## Saccharomyces cerevisiae Iron-regulated transcriptional activator AFT2 (AFT2)

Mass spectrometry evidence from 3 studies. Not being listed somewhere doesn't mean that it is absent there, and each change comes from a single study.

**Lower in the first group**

• chromatin fraction of alpha-factor G1-arrested Saccharomyces cerevisiae cells | Zeocin vs untreated, in wild-type cells | 1.5-fold (n=3)

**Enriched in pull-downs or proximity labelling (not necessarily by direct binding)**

• pull-downs with DNA baits from soluble protein extracts of wild-type Saccharomyces cerevisiae cells | telomeric DNA bait vs control DNA bait pull-down | 3.3-fold (n=4)

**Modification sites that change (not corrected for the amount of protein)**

• S363 phosphorylation (Q08957): Saccharomyces cerevisiae wild-type cells grown in synthetic dextrose complete medium | nitrogen starvation vs exponential growth, wild type | 1.8-fold lower (n=6)